lgt (Phosphatidylglycerol--prolipoprotein diacylglyceryl transferase), Acinetobacter baumannii [V5VGM4]

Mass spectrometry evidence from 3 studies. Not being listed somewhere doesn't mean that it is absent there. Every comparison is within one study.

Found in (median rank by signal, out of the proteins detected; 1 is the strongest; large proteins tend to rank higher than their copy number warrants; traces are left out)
- cultured cells  no. 970 of 2300 (1 study)

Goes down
- whole-cell lysates of Acinetobacter baumannii AB5075 grown in LB; surA skp degP triple knockout vs wild type: quantified only in wild type (n=3)

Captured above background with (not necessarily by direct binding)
- Acinetobacter baumannii ATCC 17978 cultures, streptavidin pull-downs after photoaffinity labelling; 1x MIC photoaffinity probe with UV vs DMSO control without probe: 6.1-fold (n=4)
- Acinetobacter baumannii ATCC 17978 cultures, streptavidin pull-downs after photoaffinity labelling; 1x MIC photoaffinity probe with UV vs the same probe without UV: 5.6-fold (n=4)